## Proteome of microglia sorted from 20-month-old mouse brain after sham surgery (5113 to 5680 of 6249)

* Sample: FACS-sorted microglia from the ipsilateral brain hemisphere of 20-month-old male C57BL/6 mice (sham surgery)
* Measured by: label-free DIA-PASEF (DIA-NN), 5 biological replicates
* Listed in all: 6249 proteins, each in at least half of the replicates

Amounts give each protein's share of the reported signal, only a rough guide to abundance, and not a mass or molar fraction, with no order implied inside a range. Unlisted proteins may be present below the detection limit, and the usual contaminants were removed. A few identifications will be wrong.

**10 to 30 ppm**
* Aacs [Q9D2R0]
* Aar2 [Q9D2V5]
* Aars2 [Q14CH7]
* Abcb6 [Q9DC29]
* Abcg1 [Q64343]
* Abcg2 [Q7TMS5]
* Ablim1 [Q8K4G5]
* Acaca [Q5SWU9]
* Accs [A2AIG8]
* Acd [Q5EE38]
* Acss2 [Q9QXG4]
* Aggf1 [Q7TN31]
* Agmo [Q8BS35]
* Akap11 [E9Q777]
* Akap7 [Q7TN79]
* Aldh1a7 [O35945]
* Alpl [P09242]
* Ankrd11 [E9Q4F7]
* Ankrd49 [Q8VE42]
* Antkmt [Q501J2]
* Ap4e1 [Q80V94]
* Ap4m1 [Q9JKC7]
* Apaf1 [O88879]
* Apba1 [B2RUJ5]
* Apc [Q61315]
* Aptx [Q7TQC5]
* Arhgap18 [Q8K0Q5]
* Arhgef11 [Q68FM7]
* Ark2n [Q0VAW6]
* Asah2 [Q9JHE3]
* Asdurf [A0A494BB10]
* Atg12 [Q9CQY1]
* B3galnt1 [Q920V1]
* B4galt4 [Q9JJ04]
* B4galt5 [Q9JMK0]
* Bank1 [Q80VH0]
* Bcam [Q9R069]
* Bcas1 [Q80YN3]
* Bcat1 [P24288]
* Bcs1l [Q9CZP5]
* Bnip3 [O55003]
* Brpf3 [B2KF05]
* C5ar1 [P30993]
* Calb1 [P12658]
* Cap2 [Q9CYT6]
* Capn3 [Q64691]
* Card6 [E9PWH2]
* Casc3 [Q8K3W3]
* Casp2 [P29594]
* Casp7 [P97864]
* Cbfa2t2 [O70374]
* Cbll1 [Q9JIY2]
* Cd14 [P10810]
* Cd1d1 [P11609]
* Cdyl [Q9WTK2]
* Cenpa [O35216]
* Cep128 [Q8BI22]
* Cep152 [A2AUM9]
* Cep63 [Q3UPP8]
* Cfap36 [Q8C6E0]
* Cfap418 [Q3UJP5]
* Cfap74 [Q3UY96]
* Chd9 [Q8BYH8]
* Chek2 [Q9Z265]
* Ciao2b [Q9D187]
* Clcn4 [Q61418]
* Clcn7 [O70496]
* Clk3 [O35492]
* Clstn3 [Q99JH7]
* Cnot11 [Q9CWN7]
* Cntnap1 [O54991]
* Cntrob [Q8CB62]
* COA4 [Q8BT51]
* Cog4 [Q8R1U1]
* Cog5 [Q8C0L8]
* Cog6 [Q8R3I3]
* Coil [Q5SU73]
* Coq4 [Q8BGB8]
* Crbn [Q8C7D2]
* Creld1 [Q91XD7]
* Csf3r [P40223]
* Ctnnbip1 [Q9JJN6]
* Cttn [Q60598]
* Custos [Q3UY34]
* Cwc22 [Q8C5N3]
* Cwc25 [Q9DBF7]
* Cwf19l2 [Q8BG79]
* Cyth1 [Q9QX11]
* Dap3 [Q9ER88]
* Dcaf1 [Q80TR8]
* Dcaf5 [Q80T85]
* Ddhd2 [Q80Y98]
* Ddx20 [Q9JJY4]
* Ddx50 [Q99MJ9]
* Ddx56 [Q9D0R4]
* Deaf1 [Q9Z1T5]
* Dennd1b [Q3U1T9]
* Dennd1c [Q8CFK6]
* Dennd4b [Q3U1Y4]
* Dennd5a [Q6PAL8]
* Dgat1 [Q9Z2A7]
* Dhodh [O35435]
* Dhrs11 [Q3U0B3]
* Dhx30 [Q99PU8]
* Dhx36 [Q8VHK9]
* Disc1 [Q811T9]
* Dmxl1 [Q6PNC0]
* Dnaaf5 [B9EJR8]
* Dnah7c [A0A087WR13]
* Dnajc11 [Q5U458]
* Dnajc19 [Q9CQV7]
* Dnajc28 [Q8VCE1]
* Dnajc30 [P59041]
* Dnase1 [P49183]
* Dtd2 [Q8BHA3]
* Dtx3 [Q80V91]
* Dvl3 [Q61062]
* Ears2 [Q9CXJ1]
* Edem3 [Q2HXL6]
* Eef1a2 [P62631]
* Efr3a [Q8BG67]
* Ei24 [Q61070]
* Eif2b1 [Q99LC8]
* Eif2b4 [Q61749]
* Elk3 [P41971]
* Elmod2 [Q8BGF6]
* Elp2 [Q91WG4]
* Elp5 [Q99L85]
* Epc1 [Q8C9X6]
* Epc2 [Q8C0I4]
* Ercc2 [O08811]
* Ercc4 [Q9QZD4]
* Ercc5 [P35689]
* Esam [Q925F2]
* Esrra [O08580]
* Etnk1 [Q9D4V0]
* Etnppl [Q8BWU8]
* Evi5 [P97366]
* Exoc6 [Q8R313]
* Fam168a [Q8BGZ2]
* Fam193a [M0QWZ1]
* Fam32a [Q9CR80]
* Fam98c [E9PYD1]
* Farp1 [F8VPU2]
* Fbxl15 [Q91W61]
* Fbxo11 [Q7TPD1]
* Fbxo38 [Q8BMI0]
* Fchsd1 [Q6PFY1]
* Fermt2 [Q8CIB5]
* Fgf1 [P61148]
* Flcn [Q8QZS3]
* Fntb [Q8K2I1]
* Foxn3 [Q499D0]
* Fut11 [Q8BHC9]
* Gale [Q8R059]
* Galnt3 [P70419]
* Ggt1 [Q60928]
* Ghdc [Q99J23]
* Gipc1 [Q9Z0G0]
* Gls2 [Q571F8]
* Gm7694 [J3QNH8]
* Gna12 [P27600]
* Gne [Q91WG8]
* Gnptg [Q6S5C2]
* Golim4 [Q8BXA1]
* Gpn1 [Q8VCE2]
* Gpr155 [A2AWR3]
* Gria2 [P23819]
* Gsdma [Q9EST1]
* Gse1 [Q3U3C9]
* Gtf2h5 [Q8K2X8]
* Gtpbp3 [Q923K4]
* Guf1 [Q8C3X4]
* Hax1 [O35387]
* Hdac10 [Q6P3E7]
* Hdac8 [Q8VH37]
* Heatr3 [Q8BQM4]
* Hebp2 [Q9WU63]
* Hectd3 [Q3U487]
* Hgh1 [Q8C3I8]
* Hivep3 [A2A884]
* Hmgxb4 [Q80Y32]
* Homer3 [Q99JP6]
* Hp [Q61646]
* Hps3 [Q91VB4]
* Hspbap1 [Q8BK58]
* Htt [P42859]
* Hycc1 [Q6P9N1]
* Ids [Q08890]
* Ifi207 [D3Z2E7]
* Ift20 [Q61025]
* Igkc [P01837]
* Ino80 [Q6ZPV2]
* Inpp4b [Q6P1Y8]
* Inpp5k [Q8C5L6]
* Ints7 [Q7TQK1]
* Ipcef1 [Q5DU31]
* Ipo11 [Q8K2V6]
* Iqsec2 [Q5DU25]
* Ireb2 [Q811J3]
* Itga7 [Q61738]
* Jmy [Q9QXM1]
* Kat2a [Q9JHD2]
* Kbtbd2 [G3X9X1]
* Kctd18 [E0CZ26]
* Kiaa2013 [Q91X21]
* Kif16b [B1AVY7]
* Kif3a [P28741]
* Kif3b [Q61771]
* Kmt2c [Q8BRH4]
* Kmt2e [Q3UG20]
* Kri1 [Q8VDQ9]
* Kyat1 [Q8BTY1]
* Large1 [Q9Z1M7]
* Lhpp [Q9D7I5]
* Llgl1 [Q80Y17]
* Lrrc58 [Q3UGP9]
* Lrrk1 [Q3UHC2]
* Lyrm2 [Q8R033]
* Lyst [P97412]
* Malsu1 [Q9CWV0]
* Malt1 [Q2TBA3]
* Maml2 [F6U238]
* Manea [Q6NXH2]
* Map1b [P14873]
* Map2 [P20357]
* Map3k20 [Q9ESL4]
* Map6 [Q7TSJ2]
* Mapkapk3 [Q3UMW7]
* Mars2 [Q499X9]
* Maz [P56671]
* Mcrs1 [Q99L90]
* Med12 [A2AGH6]
* Med14 [A2ABV5]
* Med24 [Q99K74]
* Mettl17 [Q3U2U7]
* Mfn1 [Q811U4]
* Mfn2 [Q80U63]
* Mgat1 [P27808]
* Mgme1 [Q9CXC3]
* Mib1 [Q80SY4]
* Mid1ip1 [Q9CQ20]
* Mier3 [Q3UHF3]
* Milr1 [Q3TB92]
* Mipep [A6H611]
* Mitf [Q08874]
* Mocs1 [Q5RKZ7]
* Mov10 [P23249]
* Mphosph10 [Q810V0]
* Mprip [P97434]
* Mpz [P27573]
* Mrc1 [Q61830]
* Mrfap1 [Q9CQL7]
* Mroh1 [E0CZ22]
* Mrpl16 [Q99N93]
* Mrpl21 [Q9D1N9]
* Mrpl30 [Q9D7N6]
* Mrpl4 [Q9DCU6]
* Mrpl47 [Q8K2Y7]
* Mrps10 [Q80ZK0]
* Msmo1 [Q9CRA4]
* Mtmr12 [Q80TA6]
* Mycbp2 [Q7TPH6]
* Myh14 [Q6URW6]
* Myof [Q69ZN7]
* N4bp1 [Q6A037]
* Naa20 [P61600]
* Naa80 [Q9R123]
* Nacc2 [Q9DCM7]
* Nav3 [Q80TN7]
* Nccrp1 [G3X9C2]
* Nckap1 [P28660]
* Nebl [Q9DC07]
* Nedd1 [P33215]
* Negr1 [Q80Z24]
* Neil2 [Q6R2P8]
* Nemp1 [Q6ZQE4]
* Ngdn [Q9DB96]
* Nktr [P30415]
* Nle1 [Q8VEJ4]
* Nmnat3 [Q99JR6]
* Nmt2 [O70311]
* Nol11 [Q8BJW5]
* Nop53 [Q8BK35]
* Nrip1 [Q8CBD1]
* Nsdhl [Q9R1J0]
* Nsmce4a [G3XA30]
* Ntrk2 [P15209]
* Opcml [G5E8G3]
* Orc6 [Q9WUJ8]
* Ormdl2 [Q9CQZ0]
* Osbpl8 [B9EJ86]
* Pagr1a [Q99L02]
* Pan3 [Q640Q5]
* Pank2 [Q7M753]
* Parp10 [Q8CIE4]
* Pcp4 [P63054]
* Pdcd7 [Q9WTY1]
* Pdrg1 [P59048]
* Pdzd11 [Q9CZG9]
* Pdzd8 [B9EJ80]
* Peli1 [Q8C669]
* Pex3 [Q9QXY9]
* Pgcka1 [A0A0G2JDR8]
* Phaf1 [Q922R1]
* Phf12 [Q5SPL2]
* Phip [Q8VDD9]
* Phkb [Q7TSH2]
* Phkg2 [Q9DB30]
* Pigu [Q8K358]
* Pih1d1 [Q9CQJ2]
* Pik3r6 [Q3U6Q4]
* Plekhm2 [Q80TQ5]
* Plpp3 [Q99JY8]
* Plxna4 [Q80UG2]
* Pnkd [Q69ZP3]
* Pnp2 [Q9D8C9]
* Polr1a [O35134]
* Polr1b [P70700]
* Polr3d [Q91WD1]
* Ppfibp2 [O35711]
* Pphln1 [Q8K2H1]
* Ppip5k2 [Q6ZQB6]
* Ppp1r11 [Q8K1L5]
* Ppp1r14b [Q62084]
* Ppp1r1b [Q60829]
* Ppp6r2 [Q8R3Q2]
* Prkdc [P97313]
* Prmt7 [Q922X9]
* Prmt9 [Q3U3W5]
* Prss34 [Q80UR4]
* Psmg3 [Q9CZH3]
* Psmg4 [P0C7N9]
* Ptpro [E9Q612]
* Pus7l [Q8CE46]
* Pygo2 [Q80V76]
* Q8C3W1 Uncharacterized protein C1orf198 homolog
* R3hcc1l [Q8BJM3]
* Ralbp1 [Q62172]
* Rapgef2 [Q8CHG7]
* Rapgef6 [A0A5F8MPT3]
* Rbfox2 [Q8BP71]
* Rbm45 [Q8BHN5]
* Rbm47 [Q91WT8]
* Rcan3 [Q9JKK0]
* Rcl1 [Q9JJT0]
* Relch [Q148V7]
* Rexo4 [Q6PAQ4]
* Rfc1 [P35601]
* Rftn1 [Q6A0D4]
* Rfx3 [P48381]
* Rgs3 [Q9DC04]
* Rmc1 [Q8VC42]
* Rnaseh2b [Q80ZV0]
* Rnasel [Q05921]
* Rnf13 [O54965]
* Rnf135 [Q9CWS1]
* Rnf141 [Q99MB7]
* Romo1 [P60603]
* Rpp38 [Q80UU2]
* Rps19bp1 [Q8C6B9]
* Rps6kb1 [Q8BSK8]
* Rpusd2 [Q149F1]
* Rrad [O88667]
* Rrp12 [Q6P5B0]
* Rrp8 [Q9DB85]
* S100a4 [P07091]
* Sall3 [Q62255]
* Scn2b [Q56A07]
* Sco1 [Q5SUC9]
* Scrib [Q80U72]
* Scyl2 [Q8CFE4]
* Sec14l1 [A8Y5H7]
* Selenok [Q9JLJ1]
* Selenon [D3Z2R5]
* Senp8 [Q9D2Z4]
* Septin4 [P28661]
* Setdb1 [O88974]
* Sfn [O70456]
* Sfxn2 [Q925N2]
* Sirt1 [Q923E4]
* Sirt4 [Q8R216]
* Sirt6 [P59941]
* Ski [Q60698]
* Slc12a6 [Q924N4]
* Slc16a1 [P53986]
* Slc25a46 [Q9CQS4]
* Slc35a1 [Q61420]
* Slc37a2 [Q9WU81]
* Slc38a3 [Q9DCP2]
* Slc43a2 [Q8CGA3]
* Slc6a9 [P28571]
* Slc9a1 [Q61165]
* Smc5 [Q8CG46]
* Smg6 [P61406]
* Smg8 [Q8VE18]
* Smpd2 [O70572]
* Smug1 [Q6P5C5]
* Smurf1 [Q9CUN6]
* Snx14 [Q8BHY8]
* Snx8 [Q8CFD4]
* Spata2l [Q8BNN1]
* Sppl2a [Q9JJF9]
* Sptbn2 [Q68FG2]
* Ssh3 [Q8K330]
* Stard7 [Q8R1R3]
* Stk25 [Q9Z2W1]
* Surf1 [P09925]
* Syngr3 [Q8R191]
* Tada2b [D3YW26]
* Taf13 [P61216]
* Taf3 [Q5HZG4]
* Taf8 [Q9EQH4]
* Taf9b [Q6NZA9]
* Tank [P70347]
* Tapt1 [Q4VBD2]
* Tbc1d10a [P58802]
* Tbc1d8b [A3KGB4]
* Tcf25 [Q8R3L2]
* Tcf3 [P15806]
* Tcn2 [O88968]
* Tcp11l1 [Q8BTG3]
* Tecpr1 [Q80VP0]
* Tfrc [Q62351]
* Thnsl1 [Q8BH55]
* Tia1 [P52912]
* Tkfc [Q8VC30]
* Tln2 [Q71LX4]
* Tm9sf1 [Q9DBU0]
* Tmem160 [Q9D938]
* Tmem245 [B1AZA5]
* Tmppe [D3Z286]
* Tpcn1 [Q9EQJ0]
* Trappc10 [Q3TLI0]
* Trim11 [Q99PQ2]
* Trim32 [Q8CH72]
* Trim34a [Q99PP6]
* Trio [Q0KL02]
* Trit1 [Q80UN9]
* Trub1 [Q8C0D0]
* Tsc1 [Q9EP53]
* Tsc22d3 [Q9Z2S7]
* Ttc28 [Q80XJ3]
* Ttc7a [Q8BGB2]
* Ttc9c [Q810A3]
* Ttyh3 [Q6P5F7]
* Tusc3 [Q8BTV1]
* Ubac1 [Q8VDI7]
* Ube2b [P63147]
* Ube2j2 [Q6P073]
* Ubn1 [Q4G0F8]
* Ubr1 [O70481]
* Ubr3 [Q5U430]
* Ubr7 [Q8BU04]
* Uevld [Q3U1V6]
* Unc13d [B2RUP2]
* Usp3 [Q91W36]
* Utp20 [Q5XG71]
* Utp4 [Q8R2N2]
* Uxs1 [Q91XL3]
* Vps13a [Q5H8C4]
* Vps50 [Q8CI71]
* Vtn [P29788]
* Wdfy3 [Q6VNB8]
* Wdr41 [Q3UDP0]
* Wdr46 [Q9Z0H1]
* Wdr81 [Q5ND34]
* Wrap53 [Q8VC51]
* Wwox [Q91WL8]
* Xaf1 [Q5NBU8]
* Xpo4 [Q9ESJ0]
* Yeats2 [Q3TUF7]
* Yipf5 [Q9EQQ2]
* Zbtb2 [Q3V3W4]
* Zbtb33 [Q8BN78]
* Zc3h7a [E9PWW6]
* Zer1 [Q80ZJ6]
* Zfand1 [Q8BFR6]
* Zfp37 [P17141]
* Zfp62 [Q8C827]
* Zfp715 [G3X9T1]
* Zfyve21 [Q8VCM3]
* Zmym3 [Q9JLM4]
* Znf106 [O88466]
* Znf131 [Q8K3J5]
* Znf219 [Q6IQX8]
* Znf598 [Q80YR4]
* Znf622 [Q91VY9]
* Znf703 [P0CL69]
* Znrf2 [Q71FD5]
* Zyg11b [Q3UFS0]

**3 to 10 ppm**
* Adam23 [Q9R1V7]
* Arhgef10l [A2AWP8]
* Arrdc1 [Q99KN1]
* Arsk [Q9D2L1]
* Atp11c [Q9QZW0]
* Atpaf2 [Q91YY4]
* Baz2a [Q91YE5]
* C3 [P01027]
* Cd177 [Q8R2S8]
* Cmtm6 [Q9CZ69]
* Col1a1 [P11087]
* Copz2 [Q9JHH9]
* Cpne5 [Q8JZW4]
* Ctif [Q6PEE2]
* Ctnnb1 [Q02248]
* Dlg4 [Q62108]
* Dram2 [Q9CR48]
* Dym [Q8CHY3]
* Ero1b [Q8R2E9]
* Etfrf1 [Q91V16]
* Fah [P35505]
* Fbxo3 [Q9DC63]
* Fbxw11 [Q5SRY7]
* Fer [P70451]
* Fggy [A2AJL3]
* Fig4 [Q91WF7]
* Glrx2 [Q923X4]
* Haus1 [Q8BHX1]
* Ing1 [Q9QXV3]
* Itga9 [B8JK39]
* Jak3 [Q62137]
* Kdm4a [Q8BW72]
* Kifap3 [P70188]
* Kifbp [Q6ZPU9]
* Kpna2 [P52293]
* Lig1 [P37913]
* Lsm10 [Q8QZX5]
* Map3k7 [Q62073]
* Med27 [Q9DB40]
* Mgst1 [Q91VS7]
* Mib2 [Q8R516]
* Micu1 [Q8VCX5]
* Mto1 [Q923Z3]
* Nav1 [Q8CH77]
* Nol10 [Q5RJG1]
* Nr1h2 [Q60644]
* Nsd1 [O88491]
* Nthl1 [O35980]
* Ofd1 [Q80Z25]
* Pars2 [Q8CFI5]
* Pgap1 [Q3UUQ7]
* Polg2 [Q9QZM2]
* Pros1 [Q08761]
* Prrt2 [E9PUL5]
* Psen1 [P49769]
* Q8C708 Transmembrane protein C16orf54 homolog
* R3hdm1 [E9Q9Q2]
* Rabl3 [Q9D4V7]
* Rgs7 [O54829]
* Rnaseh2c [Q9CQ18]
* Scaper [B2RXS3]
* Skt [A2AQ25]
* Slc25a23 [Q6GQS1]
* Smad1 [P70340]
* Stat2 [Q9WVL2]
* Tbc1d2b [Q3U0J8]
* Tdp1 [Q8BJ37]
* Thnsl2 [Q80W22]
* Tmem260 [Q8BMD6]
* Trim12a [Q99PQ1]
* Trim30a [P15533]
* Ulk3 [Q3U3Q1]
* Utp11 [Q9CZJ1]
* Wdsub1 [Q9D0I6]
* Zfc3h1 [B2RT41]
* Zfyve26 [Q5DU37]
* Znf511 [Q6P0X2]